# PC 18:1_18:4

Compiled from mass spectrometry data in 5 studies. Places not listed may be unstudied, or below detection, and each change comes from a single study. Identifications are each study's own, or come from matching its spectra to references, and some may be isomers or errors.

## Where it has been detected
blood plasma (Homo sapiens)	2 studies
MCF-7 cells (Homo sapiens)	1 study
A549 cells (Homo sapiens)	1 study
liver (Mus musculus)	1 study